== NRAS (GTPase NRas), Homo sapiens (entries 1 to 238 of 716) ==

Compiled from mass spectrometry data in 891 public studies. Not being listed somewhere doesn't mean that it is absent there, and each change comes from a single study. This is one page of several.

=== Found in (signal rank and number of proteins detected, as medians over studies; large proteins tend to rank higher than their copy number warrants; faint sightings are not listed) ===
VL-17A cells — no. 490 of 6100 (1 study)
hepatocyte-like cells — no. 400 of 3300 (1 study)
brain — no. 460 of 4300 (2 studies, 210 to 700)
occipital artery — no. 460 of 4200 (1 study)
temporal artery — no. 500 of 4200 (1 study)
AGS cells — no. 600 of 5300 (3 studies, 560 to 1400)
iPSC-derived dopaminergic neurons — no. 820 of 8800 (1 study)
hepatic progenitor cells — no. 510 of 3400 (1 study)
kidney tubules — no. 640 of 5000 (1 study)
iPSC-derived midbrain progenitor cells — no. 800 of 6700 (1 study)
LP-1 cells — no. 880 of 8100 (1 study)
occipital cortex — no. 610 of 3800 (1 study)
temporal lobe — no. 630 of 3800 (1 study)
HMEC-1 cells — no. 610 of 3300 (1 study)
SCC-25 cells — no. 600 of 3300 (1 study)
SNU-387 cells — no. 840 of 6300 (2 studies, 370 to 1300)
H1299 cells — no. 910 of 7300 (3 studies, 590 to 3300)
CD8+ CAR-T cells — no. 850 of 6400 (1 study)
SW1990 cells — no. 980 of 7000 (1 study)
red blood cells — no. 280 of 550 (1 study)
MFM223 and MDA-MB-231 cells — no. 990 of 6900 (1 study)
neuroblastoma cells — no. 340 of 800 (1 study)
trophectoderm-like cells — no. 1100 of 8600 (1 study)
medulloblastoma tumor — no. 1200 of 8300 (1 study)
parietal cortex — no. 780 of 3700 (1 study)
MCF7-TR cells — no. 720 of 3100 (1 study)
pancreas — no. 1000 of 6200 (3 studies, 750 to 2200)
differentiated neural progenitor cells — no. 1000 of 5900 (1 study)
monocyte-derived macrophages — no. 960 of 5000 (8 studies, middle half 810 to 1100)
colorectal tumor — no. 1100 of 6100 (3 studies, 960 to 1900)
U251 cells — no. 1000 of 5400 (3 studies, 840 to 1800)
HFFF2 cells — no. 1100 of 6700 (1 study)
LGG275 astrocytoma cells — no. 1000 of 5300 (1 study)
SK-MEL-2 cells — no. 1100 of 6600 (1 study)
MCF-7 cells — no. 970 of 4800 (28 studies, middle half 760 to 1500)
RCC4 cells — no. 1100 of 6300 (1 study)
Panc-1 cells — no. 1200 of 7200 (4 studies, 1000 to 2600)
subcutaneous adipose tissue — no. 980 of 4800 (2 studies, 950 to 1000)
neural progenitor cells — no. 1200 of 7500 (2 studies, 900 to 1600)
Flp-In T-REx 293 cells — no. 1300 of 8300 (1 study)
A431 cells — no. 1100 of 6200 (2 studies, 830 to 1400)
induced hepatocytes — no. 1100 of 5900 (1 study)
stem cell-derived cerebral organoids — no. 1100 of 5600 (1 study)
pancreatic islets — no. 1200 of 6900 (1 study)
HCC1937 cells — no. 920 of 4100 (1 study)
umbilical vein endothelial cells — no. 1100 of 5900 (3 studies, 810 to 2000)
iPSC-derived microglia — no. 1200 of 6500 (3 studies, 530 to 1600)
HBLAK cells — no. 740 of 2400 (1 study)
HT-29 cells — no. 1400 of 8300 (4 studies, 1100 to 2500)
SK-N-BE(2)-C cells — no. 1000 of 4700 (1 study)
gingival crevicular fluid (Homo sapiens with microbial community) — no. 760 of 2500 (1 study)
ReN-derived astrocytes — no. 740 of 2300 (1 study)
brain parenchyma — no. 360 of 570 (1 study)
dermal fibroblasts — no. 1200 of 5700 (8 studies, middle half 970 to 1700)
glioblastoma cells — no. 890 of 3200 (5 studies, 770 to 3800)
epidermis — no. 800 of 2600 (1 study)
NCI-H23 cells — no. 1200 of 5400 (2 studies, 850 to 1500)
LX-2 cells — no. 1400 of 7300 (2 studies, 1300 to 1400)
iPSC-derived astrocytes — no. 1300 of 6800 (3 studies, 850 to 2100)
OPM-2 cells — no. 1400 of 8100 (1 study)
teratoma — no. 960 of 3400 (1 study)
temporal cortex — no. 1200 of 5300 (1 study)
RERF-LC-KJ cells — no. 960 of 3300 (1 study)
leukemic stem/progenitor cells — no. 1500 of 7800 (1 study)
NT2-D1 cells — no. 1200 of 4800 (1 study)
U-87 MG cells — no. 1500 of 7400 (3 studies, 1100 to 5100)
low-grade serous ovarian carcinoma cell lines — no. 1300 of 5500 (1 study)
trigeminal ganglion — no. 820 of 2300 (1 study)
HSC-6 cells — no. 980 of 3200 (1 study)
cultured adipocytes — no. 1300 of 6000 (1 study)
head and neck squamous cell carcinoma tumor — no. 1700 of 9200 (1 study)
pheochromocytoma cells — no. 1000 of 3600 (1 study)
22Rv1 cells — no. 1300 of 5200 (5 studies, 320 to 3300)
dermal lymphatic endothelial cells — no. 1200 of 4600 (1 study)
DAOY cells — no. 1400 of 5900 (2 studies, 900 to 1800)
cerebral organoids — no. 1400 of 6500 (4 studies, 750 to 2500)
glioblastoma stem cells — no. 880 of 2500 (1 study)
bone marrow plasma cells — no. 950 of 2800 (1 study)
iPS cells — no. 1200 of 4300 (3 studies, 1200 to 1300)
lung adenocarcinoma cells — no. 1500 of 7100 (2 studies, 720 to 2300)
A673 cells — no. 1400 of 6300 (1 study)
K029A cells — no. 1500 of 6600 (1 study)
anterior lens capsule — no. 1300 of 5500 (1 study)
WM239A cells — no. 1500 of 7200 (1 study)
LPS141 cells — no. 1500 of 6600 (1 study)
T cells — no. 1200 of 4400 (5 studies, 710 to 2500)
lung microvascular endothelial cells — no. 1200 of 4600 (1 study)
brain microvascular endothelial cells — no. 1300 of 4900 (5 studies, 750 to 3000)
fibroblasts — no. 1500 of 6800 (5 studies, 560 to 4200)
hESC-derived organoids — no. 1600 of 7200 (1 study)
SUM159PT cells — no. 1500 of 6400 (3 studies, 1300 to 4500)
brainstem organoids — no. 1000 of 3000 (1 study)
PEO1 cells — no. 1500 of 6300 (1 study)
stem cell-derived islets — no. 1300 of 4700 (1 study)
HepG2 cells — no. 1500 of 6700 (17 studies, middle half 1300 to 2100)
induced neurons — no. 1400 of 5900 (5 studies, 620 to 2800)
neural stem cells — no. 1700 of 8400 (2 studies, 1400 to 2000)
iPSC-derived macrophages — no. 1400 of 5300 (3 studies, 470 to 1400)
SQ20B cells — no. 1100 of 3200 (1 study)
THP-1 macrophages — no. 1400 of 5500 (7 studies, 950 to 4800)
HaCaT cells — no. 1400 of 5800 (3 studies, 420 to 3700)
BT-20 cells — no. 1500 of 6000 (2 studies, 940 to 2000)
BE(2)-C cells — no. 1600 of 7400 (1 study)
Tig120 fibroblasts — no. 1100 of 3500 (1 study)
lymphoma cell lines — no. 1900 of 9100 (1 study)
SUP-T1 cells — no. 1100 of 3100 (1 study)
iPSC-derived midbrain dopaminergic neurons — no. 1600 of 6800 (2 studies, 340 to 2900)
astrocytes — no. 1200 of 4000 (3 studies, 1000 to 2300)
HT-1080 cells — no. 1800 of 8200 (3 studies, 920 to 4100)
T24 cells — no. 1600 of 6400 (2 studies, 1200 to 2000)
circulating osteoprogenitor cells — no. 1100 of 2900 (1 study)
breast cell lines — no. 960 of 2300 (1 study)
mobilized peripheral blood CD34+ cells — no. 1800 of 8300 (1 study)
BT-474 cells — no. 1700 of 7300 (2 studies, 1200 to 2200)
U2OS cells — no. 1500 of 5400 (17 studies, middle half 1100 to 1800)
RD cells — no. 1800 of 7700 (2 studies, 1100 to 2500)
intrahepatic cholangiocarcinoma cell lines — no. 1000 of 2700 (1 study)
differentiated SH-SY5Y cells — no. 740 of 1300 (1 study)
GP2d cells — no. 1600 of 6200 (1 study)
ARPE-19 cells — no. 1700 of 6600 (2 studies, 1500 to 1800)
adipose-derived stem cells — no. 1100 of 3100 (1 study)
LNCaP AI cells — no. 1700 of 6700 (1 study)
embryonic stem cells — no. 1700 of 7100 (6 studies, 870 to 3900)
CD4+ T cells — no. 1800 of 7700 (2 studies, 1400 to 2300)
mammary epithelial and breast cancer cell lines — no. 1400 of 4300 (1 study)
blastocyst — no. 1600 of 5800 (1 study)
451Lu cells — no. 1300 of 4000 (1 study)
MO3.13 cells — no. 1000 of 2400 (2 studies, 720 to 1300)
breast tumor — no. 1400 of 4600 (5 studies, 660 to 3200)
HK-2 cells — no. 1400 of 4600 (2 studies, 1300 to 1600)
OVCAR-8 cells — no. 1700 of 6300 (2 studies, 1000 to 2300)
HGEK-16 gingival keratinocytes (Homo sapiens with Aggregatibacter aphrophilus) — no. 1200 of 3300 (1 study)
pluripotent stem cells — no. 1600 of 5600 (1 study)
OVCAR-3 cells — no. 2000 of 8700 (2 studies, 1600 to 2400)
frontal cortex — no. 1400 of 4100 (3 studies, 720 to 2800)
embryoid bodies — no. 1500 of 4700 (1 study)
hepatocyte spheroids — no. 1200 of 3100 (1 study)
skin organoid epidermis — no. 1800 of 7100 (1 study)
WI-38 cells — no. 1100 of 2500 (1 study)
MV4-11 cells — no. 1900 of 7400 (3 studies, 1400 to 2400)
OECM-1 cells — no. 1800 of 6700 (1 study)
coronary artery smooth muscle cells — no. 1300 of 3600 (2 studies, 1200 to 1400)
SK-OV-3 cells — no. 1400 of 3900 (2 studies, 1300 to 1400)
dermal microvascular endothelial cells — no. 1800 of 6700 (2 studies, 940 to 2600)
HepaRG cells — no. 1100 of 2400 (1 study)
CD8+ T cells — no. 1200 of 2900 (1 study)
Huh7 cells — no. 1900 of 7400 (9 studies, middle half 1300 to 3300)
induced pluripotent stem cells — no. 1900 of 7800 (15 studies, middle half 1100 to 2800)
liver sinusoidal endothelial cells — no. 1800 of 6800 (1 study)
skin-derived mast cells — no. 1400 of 4100 (1 study)
A2780 cells — no. 1900 of 7600 (2 studies, 1700 to 2200)
HK-2 cells (Homo sapiens with Severe acute respiratory syndrome coronavirus 2) — no. 1500 of 4300 (1 study)
AC16 cells (Homo sapiens with Severe acute respiratory syndrome coronavirus 2) — no. 1500 of 4400 (1 study)
Huh-7 Lunet cells — no. 1200 of 2700 (1 study)
HLE-B3 cells — no. 1500 of 4600 (1 study)
colorectal cancer organoids — no. 1800 of 6400 (1 study)
medulloblastoma — no. 2000 of 7700 (2 studies, 1100 to 2900)
coronary artery endothelial cells — no. 1300 of 3400 (2 studies, 660 to 2000)
A549 cells (Homo sapiens with Human adenovirus C serotype 5) — no. 1700 of 5600 (1 study)
medulla oblongata — no. 1200 of 2900 (1 study)
SCC61 cells — no. 1300 of 3300 (1 study)
cardiac fibroblasts — no. 1100 of 2400 (1 study)
primary hepatocytes — no. 1700 of 5400 (2 studies, 1200 to 2200)
UMRC-2 cells — no. 1100 of 2400 (1 study)
HEK293 cells — no. 1800 of 6200 (36 studies, middle half 1200 to 2900)
bone marrow mesenchymal progenitor cells — no. 1400 of 3500 (1 study)
heart — no. 1300 of 3200 (2 studies)
granulosa cells — no. 1400 of 3400 (3 studies, 740 to 1800)
BPH1 cells — no. 940 of 1600 (1 study)
kidney cortex — no. 1900 of 6200 (1 study)
hepatic stellate cells — no. 1900 of 6400 (1 study)
SK-N-SH cells — no. 1400 of 3300 (1 study)
iPSC-derived cardiomyocytes — no. 1800 of 6000 (7 studies, 970 to 3200)
HGEK-16 gingival keratinocytes (Homo sapiens with Aggregatibacter aphrophilus with Aggregatibacter actinomycetemcomitans) — no. 1400 of 3300 (1 study)
skin fibroblasts — no. 1600 of 4500 (6 studies, 1200 to 3300)
HGEK-16 gingival keratinocytes (Homo sapiens with Aggregatibacter actinomycetemcomitans) — no. 1400 of 3300 (1 study)
skin — no. 1500 of 4100 (6 studies, 880 to 2400)
DKFZ-BT40 cells — no. 1800 of 5600 (1 study)
adipocytes — no. 1500 of 3700 (2 studies, 1000 to 1900)
KMS-34 cells — no. 1600 of 4700 (1 study)
skeletal muscle — no. 1500 of 3700 (4 studies, 1200 to 1900)
H441 cells — no. 2100 of 7600 (3 studies, 1400 to 2800)
iPSC-derived astrocytes (Homo sapiens with JC polyomavirus) — no. 2100 of 7600 (1 study)
RD cells (Homo sapiens with Enterovirus A71) — no. 1200 of 2600 (1 study)
bone marrow — no. 1500 of 3800 (2 studies, 1100 to 1900)
THP-1 cells — no. 1800 of 5500 (14 studies, middle half 1200 to 2700)
podocytes — no. 1200 of 2400 (1 study)
chronic lymphocytic leukemia cells — no. 1500 of 3600 (2 studies, 1200 to 1800)
T-ALL cells — no. 2100 of 7500 (1 study)
BT-549 cells — no. 1900 of 5900 (4 studies, 1200 to 2300)
N/TERT-1 keratinocytes — no. 2000 of 6900 (1 study)
Hs 578T cells — no. 1800 of 5600 (2 studies, 1100 to 2600)
MRC-5 cells — no. 1500 of 3500 (1 study)
LOUCY cells — no. 1500 of 3600 (1 study)
MOLT-4 cells — no. 1800 of 5600 (2 studies, 1600 to 2100)
A549 cells (Homo sapiens with Influenza B virus) — no. 1800 of 5300 (1 study)
BeWo b30 cells — no. 1400 of 3400 (1 study)
NCI-H2030 cells — no. 1900 of 5600 (2 studies, 1700 to 2100)
seminal vesicle — no. 1100 of 1800 (1 study)
SK-N-SH cells (Homo sapiens with West Nile virus) — no. 1400 of 3200 (1 study)
sputum — no. 1300 of 2600 (1 study)
MD55A3 cells — no. 2200 of 7700 (1 study)
OV231 cells — no. 2100 of 7200 (1 study)
spleen — no. 1400 of 3200 (1 study)
AML cells — no. 2000 of 6000 (3 studies, 1300 to 4000)
ABC-1 cells — no. 1500 of 3300 (1 study)
placenta — no. 1300 of 2500 (1 study)
pancreatic β-like cell spheroids — no. 1200 of 2400 (1 study)
DKFZ-BT66 cells — no. 1900 of 5700 (1 study)
Jurkat cells — no. 1900 of 5300 (12 studies, middle half 1500 to 2300)
ECRF24 cells — no. 1500 of 3300 (1 study)
T-REx-293 cells — no. 1900 of 5200 (1 study)
exocrine pancreas — no. 2000 of 5800 (2 studies, 1200 to 2700)
SK-N-SH cells (Homo sapiens with Japanese encephalitis virus) — no. 1500 of 3200 (1 study)
HEL cells — no. 1900 of 5500 (1 study)
colorectal adenoma — no. 2000 of 6300 (2 studies, 750 to 3300)
HPB-ALL cells — no. 1500 of 3200 (1 study)
kidney tubular epithelial cells — no. 2500 of 9200 (1 study)
HGEK-16 gingival keratinocytes — no. 1500 of 3100 (1 study)
MKL-1 cells (Homo sapiens with Merkel cell polyomavirus) — no. 1600 of 3900 (1 study)
H292 cells — no. 1100 of 1700 (1 study)
SCaBER cells — no. 1900 of 5400 (1 study)
endothelial cells — no. 1700 of 4300 (1 study)
macrophages — no. 1600 of 3900 (1 study)
liver — no. 1800 of 4900 (11 studies, middle half 1500 to 2800)
microglia — no. 2200 of 7200 (1 study)
bile duct — no. 1800 of 4600 (1 study)
RPMI-8226 cells — no. 2100 of 6200 (2 studies, 2000 to 2100)
SW1710 cells — no. 1300 of 2500 (1 study)
iPSC-derived cardiomyocyte differentiation culture — no. 1800 of 4400 (1 study)
bone marrow stromal stem cells — no. 1600 of 3700 (1 study)
SW480 cells — no. 2400 of 7900 (5 studies, 870 to 4900)
kidney organoids — no. 1700 of 3800 (2 studies, 1200 to 2100)
HSB-2 cells — no. 1500 of 3300 (1 study)
C1R cells — no. 1300 of 2200 (1 study)
Ramos cells — no. 2000 of 5500 (4 studies, 1700 to 4500)
CCRF-CEM cells — no. 1600 of 3600 (1 study)
A549 cells (Homo sapiens with Influenza A virus) — no. 2500 of 8600 (3 studies, 2100 to 2800)